# Sentrin-specific protease 7 (Senp7), Rattus norvegicus

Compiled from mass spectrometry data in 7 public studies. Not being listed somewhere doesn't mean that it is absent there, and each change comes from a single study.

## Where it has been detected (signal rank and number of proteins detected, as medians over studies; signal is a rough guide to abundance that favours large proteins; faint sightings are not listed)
- INS-1 832/13 cells — #2000 of 3200 (1 study)
- thymus — #2300 of 3800 (1 study)
- R28 cells — #2500 of 4200 (1 study)
- INS-1 cells — #3500 of 5000 (1 study)
- neurointermediate lobe of pituitary — #4500 of 7800 (1 study)
- primitive heart tube — #4900 of 7100 (1 study)
- INS-1E cells — #6300 of 10000 (1 study)

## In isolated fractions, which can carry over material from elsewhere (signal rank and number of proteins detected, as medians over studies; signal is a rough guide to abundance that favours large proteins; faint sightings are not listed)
- INS-1E cells, nucleus — #1600 of 9300 (1 study)

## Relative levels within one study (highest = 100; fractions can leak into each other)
- fractions of INS-1E cells: nucleus 100, whole 7, membranes 5, cytoplasm 5

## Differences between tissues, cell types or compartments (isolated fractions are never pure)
- Rattus norvegicus INS-1E cells; nucleus vs total lysate: 14× higher (n=3)